Bordetella pertussis argC (N-acetyl-gamma-glutamyl-phosphate reductase)

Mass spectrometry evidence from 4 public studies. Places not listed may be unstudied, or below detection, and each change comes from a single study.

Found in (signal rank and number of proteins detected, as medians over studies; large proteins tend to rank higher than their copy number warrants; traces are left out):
- cultured cells; #87 of 1500 (4 studies, 19 to 130)

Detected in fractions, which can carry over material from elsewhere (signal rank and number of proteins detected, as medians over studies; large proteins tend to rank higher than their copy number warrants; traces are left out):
- cultured cells, culture medium; #100 of 710 (1 study)

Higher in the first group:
- iron-depleted vs iron-replete medium, hfq mutant [Bordetella pertussis Tohama I cultured in Steiner-Scholte medium]: 1.8x (n=4)